Homo sapiens GMFB (Glia maturation factor beta) (entries 1 to 294 of 884)

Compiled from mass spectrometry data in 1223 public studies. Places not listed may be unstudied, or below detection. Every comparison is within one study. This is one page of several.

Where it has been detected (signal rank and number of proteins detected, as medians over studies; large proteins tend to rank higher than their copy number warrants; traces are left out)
femoral artery: rank 150 of 3600 (1 study)
iPSC-derived neural stem cells (Homo sapiens with Dengue virus): rank 140 of 1500 (1 study)
iPSC-derived neural stem cells: rank 150 of 1500 (1 study)
hepatic progenitor cells: rank 230 of 3400 (1 study)
middle temporal gyrus: rank 250 of 3200 (1 study)
hepatocyte-like cells: rank 250 of 3300 (1 study)
iPSC-derived neural stem cells (Homo sapiens with Zika virus): rank 190 of 1500 (1 study)
dorsolateral prefrontal cortex: rank 290 of 2800 (1 study)
jejunal enterocytes: rank 440 of 6200 (1 study)
sensorimotor cortex: rank 330 of 3200 (1 study)
COR-L24 cells: rank 550 of 8500 (1 study)
high-grade glioma: rank 360 of 3500 (2 studies, 310 to 410)
143B cells: rank 420 of 4500 (1 study)
jejunal mucosa: rank 510 of 6400 (1 study)
inner limiting membrane: rank 170 of 670 (1 study)
aortic smooth muscle cells: rank 500 of 5300 (1 study)
medulloblastoma tumor: rank 640 of 8300 (1 study)
perirhinal cortex: rank 500 of 4900 (1 study)
epiretinal membrane: rank 260 of 1200 (1 study)
Huh-7 Lunet cells: rank 400 of 2700 (1 study)
cerebral cortex: rank 540 of 4600 (6 studies, 310 to 2000)
QBI-293 cells: rank 670 of 7000 (1 study)
Merkel cell carcinoma xenograft tumor (Homo sapiens with Mus musculus): rank 850 of 11000 (1 study)
teratoma: rank 490 of 3400 (1 study)
dentate gyrus: rank 590 of 4900 (1 study)
CA1 region of hippocampus: rank 630 of 5300 (1 study)
ChiPS4 cells: rank 540 of 3900 (1 study)
trigeminal ganglion: rank 430 of 2300 (1 study)
temporal cortex: rank 630 of 4800 (2 studies, 620 to 630)
BeWo b30 cells: rank 580 of 4000 (1 study)
olfactory bulb: rank 510 of 3000 (2 studies, 500 to 520)
NCI-H2030 cells: rank 690 of 5600 (2 studies, 660 to 720)
BLM cells: rank 820 of 7700 (1 study)
microglia: rank 800 of 7200 (1 study)
head and neck squamous cell carcinoma tumor: rank 900 of 9200 (1 study)
SCaBER cells: rank 700 of 5400 (1 study)
OCI cells: rank 510 of 2900 (1 study)
TT cells: rank 860 of 8100 (1 study)
hippocampus: rank 620 of 4100 (4 studies, 300 to 750)
iPSC-derived midbrain dopaminergic neurons: rank 790 of 6800 (2 studies, 710 to 880)
white matter: rank 500 of 2600 (5 studies, 330 to 1500)
dermal interstitial fluid: rank 350 of 1300 (1 study)
hippocampal graft (Homo sapiens with Mus musculus): rank 850 of 7600 (1 study)
BEAS-2B cells: rank 410 of 1700 (2 studies, 380 to 440)
SK-MEL-239 cells: rank 670 of 4700 (1 study)
colon cancer cells: rank 770 of 6100 (1 study)
frontal cortex: rank 610 of 3500 (6 studies, 360 to 1000)
SK-N-BE(2)-C cells: rank 720 of 4700 (1 study)
Ewing sarcoma cells: rank 900 of 7300 (1 study)
brainstem: rank 670 of 4000 (1 study)
medulloblastoma: rank 940 of 7700 (2 studies, 620 to 1200)
entorhinal cortex: rank 740 of 4800 (1 study)
telencephalic organoids: rank 830 of 5900 (1 study)
alveolar type 2 epithelial cells: rank 560 of 2600 (1 study)
coronary artery smooth muscle cells: rank 670 of 3600 (2 studies, 440 to 890)
dorsal subventricular zone: rank 310 of 770 (1 study)
dental pulp stem cells: rank 740 of 4400 (1 study)
trophectoderm-like cells: rank 1000 of 8600 (1 study)
lateral ganglionic eminence: rank 310 of 770 (1 study)
double-positive cells: rank 860 of 5800 (1 study)
anterior lens capsule: rank 840 of 5500 (1 study)
temporal lobe: rank 710 of 3800 (1 study)
meningioma: rank 540 of 2100 (1 study)
SaOS-2 cells: rank 860 of 5400 (2 studies, 630 to 1100)
hTERT RPE-1 cells: rank 980 of 7100 (3 studies, 600 to 3500)
amygdala: rank 480 of 1700 (1 study)
colon goblet cells: rank 970 of 6800 (1 study)
cerebellar cortex: rank 400 of 1100 (2 studies, 390 to 420)
stratum corneum: rank 710 of 3500 (1 study)
neurons: rank 910 of 5800 (1 study)
NIH:OVCAR-3 cells: rank 850 of 4900 (1 study)
striatum: rank 350 of 840 (1 study)
SK-BR-3 cells: rank 910 of 5600 (3 studies, 520 to 3100)
prostate cancer cells: rank 1200 of 9600 (1 study)
AGS cells: rank 910 of 5300 (3 studies, 630 to 1100)
skin organoid epidermis: rank 1100 of 7100 (1 study)
dental pulp: rank 380 of 870 (1 study)
HMy2.C1R cells: rank 1100 of 7700 (1 study)
subplate: rank 370 of 830 (1 study)
NP/inner annulus fibrosus: rank 410 of 990 (1 study)
circulating osteoprogenitor cells: rank 700 of 2900 (1 study)
medial ganglionic eminence: rank 360 of 760 (1 study)
MAST109 cells: rank 1200 of 8700 (1 study)
OVCAR-8 cells: rank 1000 of 6000 (3 studies, 1000 to 2000)
iPSC-derived astrocytes (Homo sapiens with JC polyomavirus): rank 1200 of 7600 (1 study)
red blood cells: rank 290 of 490 (3 studies, 100 to 350)
synovial fibroblasts: rank 850 of 4100 (2 studies, 530 to 1200)
HMEC-1 cells: rank 770 of 3300 (1 study)
cerebellar white matter: rank 400 of 890 (1 study)
PeTa cells: rank 820 of 3700 (1 study)
2-cell embryo: rank 1100 of 6100 (1 study)
monocyte-derived macrophages: rank 1000 of 5700 (7 studies, 700 to 2600)
IMR-90 cells: rank 1200 of 7500 (1 study)
PC-3 cells: rank 1100 of 6400 (9 studies, middle half 820 to 1300)
neural progenitor cells: rank 1100 of 6500 (4 studies, 710 to 2900)
brain: rank 940 of 4700 (5 studies, 400 to 1800)
Huh1 cells: rank 1100 of 5900 (2 studies, 590 to 1500)
motor cortex: rank 770 of 3000 (1 study)
LX-2 cells: rank 1200 of 7300 (2 studies, 1100 to 1300)
neural stem cells: rank 1300 of 8400 (2 studies, 1100 to 1500)
iPSC-derived midbrain progenitor cells: rank 1100 of 6700 (1 study)
BE(2)-C cells: rank 1000 of 5400 (2 studies, 470 to 1600)
premotor cortex: rank 850 of 3700 (1 study)
melanoma tumor: rank 730 of 2700 (1 study)
NT2 cells: rank 1100 of 6100 (2 studies, 420 to 1800)
pheochromocytoma cells: rank 860 of 3600 (1 study)
stem cell-derived islets: rank 980 of 4700 (1 study)
BJ-5ta cells: rank 1100 of 6400 (1 study)
LGG275 astrocytoma cells: rank 1000 of 5300 (1 study)
RCC4 cells: rank 1200 of 6300 (1 study)
Mast97 cells: rank 1400 of 8700 (1 study)
HUVEC-CS cells: rank 1100 of 5900 (1 study)
cerebral organoids: rank 1100 of 5700 (8 studies, middle half 1100 to 1600)
cholangiocytes: rank 1300 of 7500 (1 study)
SK-MEL-147 cells: rank 1300 of 8000 (1 study)
iPSC-derived dopaminergic neurons: rank 1400 of 8800 (1 study)
iPSC-derived macrophages: rank 1000 of 4500 (4 studies, 620 to 1200)
cerebellum: rank 920 of 3700 (5 studies, 570 to 1100)
urinary bladder: rank 1000 of 4600 (1 study)
pancreatic cancer cell lines: rank 900 of 3500 (1 study)
spinal cord: rank 440 of 820 (1 study)
mural thrombus: rank 630 of 1700 (1 study)
SGBS preadipocytes: rank 780 of 2600 (1 study)
brain organoids (Homo sapiens with Oropouche virus): rank 1100 of 5200 (1 study)
LPS141 cells: rank 1200 of 6600 (1 study)
liver endothelial cells: rank 1400 of 8400 (1 study)
H4 neuroglioma cells: rank 910 of 3500 (1 study)
HepAD38 cells: rank 1000 of 4400 (1 study)
Panc-1 cells: rank 1100 of 5300 (7 studies, 980 to 1500)
cortical neurons: rank 730 of 2200 (1 study)
induced neurons: rank 1200 of 5900 (5 studies, 910 to 1800)
CD4+CCR6+ T cells: rank 1100 of 5000 (1 study)
H9 embryonic stem cells: rank 1100 of 4600 (1 study)
A2780 cells: rank 1400 of 7300 (3 studies, 1200 to 1800)
fibroblasts: rank 1300 of 6800 (5 studies, 930 to 3800)
bone marrow mesenchymal progenitor cells: rank 930 of 3500 (1 study)
U2OS cells: rank 1200 of 5400 (15 studies, middle half 940 to 1700)
tumor interstitial fluid: rank 760 of 2200 (1 study)
kidney tubulointerstitium: rank 1300 of 6800 (1 study)
KCNR cells: rank 1500 of 8700 (1 study)
WaGa cells (Homo sapiens with Merkel cell polyomavirus): rank 1000 of 4200 (1 study)
jejunal enteroids: rank 1300 of 6700 (1 study)
patient-derived glioblastoma cells: rank 1000 of 4100 (1 study)
induced pluripotent stem cells: rank 1400 of 7000 (18 studies, middle half 950 to 2200)
NCI-H1975 cells: rank 1400 of 7900 (1 study)
dermal fibroblasts: rank 1200 of 5700 (9 studies, middle half 980 to 1900)
SW1990 cells: rank 1400 of 7000 (1 study)
MDA-MB-231 cells: rank 1100 of 4300 (38 studies, middle half 810 to 1700)
OMM2.5 cells: rank 950 of 3400 (1 study)
glomeruli: rank 1000 of 4000 (2 studies, 880 to 1200)
ovarian tumor: rank 1400 of 7300 (3 studies, 990 to 1700)
HEK293 Flp-In cells: rank 1500 of 8400 (1 study)
umbilical vein endothelial cells: rank 1200 of 5400 (3 studies, 1200 to 3200)
germinal vesicle oocytes: rank 1300 of 6000 (1 study)
pericytes (Homo sapiens with Human immunodeficiency virus 1 with Severe acute respiratory syndrome coronavirus 2): rank 1300 of 6500 (1 study)
cardiac endothelial cells: rank 1500 of 8400 (1 study)
articular chondrocytes: rank 1400 of 7200 (1 study)
blood outgrowth endothelial cells: rank 1500 of 8300 (1 study)
SU-DIPGXIII cells: rank 860 of 2600 (1 study)
blood: rank 980 of 3400 (1 study)
blastocyst: rank 1300 of 5800 (1 study)
HL-60 cells: rank 1200 of 5400 (3 studies, 1200 to 2500)
colon: rank 1100 of 4400 (5 studies, 840 to 1700)
glioblastoma: rank 1000 of 3600 (7 studies, 320 to 3500)
pericytes (Homo sapiens with Severe acute respiratory syndrome coronavirus 2): rank 1400 of 6500 (1 study)
A549 cells (Homo sapiens with Influenza B virus): rank 1300 of 5300 (1 study)
iPSC-derived cardiomyocyte differentiation culture: rank 1100 of 4400 (1 study)
22Rv1 cells: rank 1200 of 5200 (7 studies, 730 to 1800)
IMR-32 cells: rank 970 of 3200 (1 study)
SK-N-SH cells (Homo sapiens with Severe acute respiratory syndrome coronavirus 2): rank 1200 of 4600 (1 study)
iPSC-derived microglia: rank 1200 of 4800 (4 studies, 990 to 3700)
THP-1 macrophages: rank 980 of 3200 (11 studies, middle half 710 to 1500)
U-87 MG cells: rank 1500 of 7400 (3 studies, 1500 to 2300)
A549-ACE2 cells (Homo sapiens with Severe acute respiratory syndrome-related coronavirus): rank 1300 of 5700 (1 study)
MKL-1 cells (Homo sapiens with Merkel cell polyomavirus): rank 1100 of 3900 (1 study)
substantia nigra: rank 1200 of 4800 (3 studies, 710 to 1500)
mesenchymal stem cells: rank 1400 of 6300 (3 studies, 760 to 1600)
prefrontal cortex: rank 700 of 1600 (3 studies, 210 to 1800)
endothelial colony forming cells: rank 1600 of 8300 (1 study)
pancreatic stellate cells: rank 900 of 2600 (2 studies, 460 to 1300)
SQ20B cells: rank 1000 of 3200 (1 study)
glioblastoma tumor: rank 990 of 3100 (1 study)
meninges: rank 940 of 2800 (2 studies, 720 to 1100)
adrenal medulla: rank 880 of 2400 (1 study)
lens: rank 530 of 880 (2 studies, 390 to 670)
HGEK-16 gingival keratinocytes (Homo sapiens with Aggregatibacter aphrophilus): rank 1000 of 3300 (1 study)
KGN cells: rank 1100 of 4100 (3 studies, 1100 to 1500)
WM239A cells: rank 1500 of 7200 (1 study)
bone marrow mesenchymal stem cells: rank 1100 of 4000 (3 studies, 680 to 4500)
JSQ-3 cells: rank 1000 of 3300 (1 study)
occipital cortex: rank 1100 of 3800 (1 study)
cardiac organoids: rank 1300 of 5200 (2 studies, 920 to 1700)
testicular peritubular cells: rank 920 of 2600 (2 studies, 660 to 1200)
cancer-associated fibroblasts: rank 1500 of 6700 (2 studies, 1100 to 1900)
SH-SY5Y cells: rank 1600 of 7500 (12 studies, middle half 1500 to 1800)
cortical organoids: rank 1300 of 4900 (4 studies, 810 to 1300)
pancreatic duct-like organoids: rank 1300 of 5200 (2 studies, 1100 to 1500)
ERα-CALUX cells: rank 1300 of 4700 (1 study)
KYSE-270 cells: rank 1700 of 8300 (1 study)
DLD-1 cells: rank 1300 of 4600 (7 studies, 810 to 1500)
skeletal muscle myotubes: rank 1100 of 3400 (2 studies, 480 to 1700)
astrocytes: rank 1200 of 4000 (3 studies, 890 to 2100)
leukemic stem/progenitor cells: rank 1600 of 7800 (1 study)
BT-474 cells: rank 1400 of 5800 (4 studies, 720 to 2500)
breast cell lines: rank 900 of 2300 (1 study)
HCC1937 cells: rank 1200 of 4100 (1 study)
Huh7 xenograft tumor (Homo sapiens with Mus musculus): rank 1200 of 4400 (1 study)
skin fibroblasts: rank 1200 of 4400 (7 studies, 1000 to 1700)
intestinal epithelial cell monolayers: rank 1400 of 5500 (1 study)
iPSC-derived cardiomyocytes: rank 1500 of 6100 (6 studies, 120 to 2200)
small intestine epithelium: rank 560 of 890 (1 study)
A549 cells (Homo sapiens with Influenza A virus): rank 1600 of 7100 (4 studies, 680 to 5200)
colorectal adenoma: rank 1400 of 5200 (2 studies, 1300 to 1400)
epidermis of skin equivalent: rank 1100 of 3700 (1 study)
choroid plexus organoids: rank 1500 of 6300 (1 study)
SKOV3-IP1 cells: rank 1500 of 6300 (1 study)
nucleus pulposus: rank 550 of 830 (1 study)
breast tumor: rank 1200 of 4100 (7 studies, 900 to 2800)
epidermis: rank 980 of 2600 (1 study)
NB1 cells: rank 1800 of 8300 (2 studies, 1200 to 2300)
HT-29 cells: rank 1700 of 7500 (5 studies, 1200 to 2700)
iPSC-derived neurons: rank 1600 of 6600 (5 studies, 620 to 4300)
colon mucosa: rank 1200 of 3700 (4 studies, 990 to 2500)
liver spheroids: rank 1500 of 5900 (1 study)
monocytes: rank 1100 of 3400 (2 studies, 870 to 1400)
melanoma: rank 1700 of 7300 (3 studies, 1200 to 3100)
pancreatic ductal adenocarcinoma xenograft (Homo sapiens with Mus musculus): rank 1000 of 2800 (1 study)
OVCAR-3 cells: rank 1700 of 7300 (3 studies, 1100 to 3900)
HEK293T cells: rank 1400 of 5500 (41 studies, middle half 1100 to 2300)
brain endothelial cells: rank 1800 of 8500 (1 study)
mobilized peripheral blood CD34+ cells: rank 1800 of 8300 (1 study)
JeKo-1 cells: rank 1400 of 5500 (1 study)
SK-MEL-2 cells: rank 1600 of 6600 (1 study)
lung endothelial cells: rank 1800 of 8500 (1 study)
pancreatic stroma: rank 1400 of 5300 (1 study)
HGEK-16 gingival keratinocytes (Homo sapiens with Aggregatibacter actinomycetemcomitans): rank 1100 of 3300 (1 study)
MCF7-TR cells: rank 1100 of 3100 (1 study)
HCA2 fibroblasts: rank 870 of 2000 (1 study)
A549-ACE2 cells (Homo sapiens with Severe acute respiratory syndrome coronavirus 2): rank 1500 of 5700 (3 studies, 1200 to 2100)
NT2-D1 cells: rank 1400 of 4800 (1 study)
HK-2 cells (Homo sapiens with Severe acute respiratory syndrome coronavirus 2): rank 1300 of 4300 (1 study)
bronchoalveolar lavage fluid: rank 880 of 2000 (3 studies, 500 to 1300)
Kasumi-1 cells: rank 1200 of 3600 (2 studies, 990 to 1400)
VCaP cells: rank 1600 of 6300 (2 studies, 1200 to 2000)
H1792 cells: rank 1100 of 2900 (1 study)
mammary epithelial and breast cancer cell lines: rank 1300 of 4300 (1 study)
BT-549 cells: rank 1500 of 5900 (4 studies, 1400 to 4000)
cerebrospinal fluid: rank 650 of 1100 (9 studies, middle half 550 to 740)
293T cells (Homo sapiens with Severe acute respiratory syndrome coronavirus 2): rank 1700 of 7600 (1 study)
myotubes: rank 1000 of 2500 (3 studies, 270 to 1600)
MD55A3 cells: rank 1800 of 7700 (1 study)
NCI-H23 cells: rank 1500 of 5400 (2 studies, 730 to 2200)
pluripotent stem cell-derived neurons: rank 1300 of 4100 (1 study)
ReN-derived astrocytes: rank 970 of 2300 (1 study)
H1299 cells: rank 1700 of 7300 (3 studies, 1300 to 2600)
dermal microvascular endothelial cells: rank 1600 of 6700 (2 studies, 1600 to 1700)
HGEK-16 gingival keratinocytes: rank 1100 of 3100 (1 study)
colon organoids: rank 1400 of 4800 (2 studies, 1200 to 1600)
A1847 cells: rank 1300 of 4400 (1 study)
DKFZ-BT40 cells: rank 1500 of 5600 (1 study)
transplanted colon organoids: rank 1400 of 4700 (1 study)
H441 cells: rank 1800 of 7600 (3 studies, 1400 to 1900)
pluripotent stem cells: rank 1500 of 5600 (1 study)
Ramos cells: rank 1500 of 5500 (4 studies, 490 to 2800)
HPAF-II cells: rank 1100 of 2700 (3 studies, 650 to 1800)
THP-1 cells: rank 1400 of 5000 (16 studies, middle half 1300 to 2500)
92-1 cells: rank 1100 of 2900 (1 study)
PNT1A cells: rank 1500 of 5300 (1 study)
MDA-MB-415 cells: rank 1300 of 4000 (1 study)
neuroblastoma cells: rank 1300 of 3800 (1 study)
kidney organoids: rank 1300 of 3800 (2 studies, 890 to 1700)
RPE1 cells: rank 1100 of 3000 (5 studies, 290 to 1300)
lymphoma cell lines: rank 2000 of 9100 (1 study)
451Lu cells: rank 1300 of 4000 (1 study)
kidney endothelial cells: rank 1900 of 8500 (1 study)
low-grade serous ovarian carcinoma cell lines: rank 1500 of 5500 (1 study)
2102Ep cells: rank 1200 of 3200 (1 study)
MCF-7 cells: rank 1400 of 4800 (26 studies, middle half 1200 to 1900)
HPNE cells: rank 1500 of 4900 (1 study)
DU145 cells: rank 1600 of 6200 (2 studies, 1600 to 1700)
iPS cells: rank 1200 of 3400 (5 studies, 860 to 1600)
HGEK-16 gingival keratinocytes (Homo sapiens with Aggregatibacter aphrophilus with Aggregatibacter actinomycetemcomitans): rank 1200 of 3300 (1 study)
OE19 cells: rank 1200 of 3200 (1 study)
SK-OV-3 cells: rank 1400 of 4400 (4 studies, 920 to 1800)
SW48 cells: rank 1200 of 3400 (1 study)
placenta: rank 940 of 2000 (2 studies, 740 to 1100)
A431 cells: rank 1700 of 6200 (4 studies, 1100 to 2200)
MUTZ-3 cells: rank 1400 of 4200 (1 study)
PANC-1 and stellate cell co-culture: rank 990 of 2200 (1 study)
PSN1 cells: rank 2000 of 8900 (1 study)
myoblasts: rank 1100 of 2700 (2 studies, 1000 to 1200)
Huh7 cells (Homo sapiens with Severe acute respiratory syndrome coronavirus 2): rank 1600 of 5900 (2 studies, 950 to 2300)
PEO1 cells: rank 1700 of 6300 (1 study)
myoblasts (Homo sapiens with Zika virus): rank 1200 of 3300 (1 study)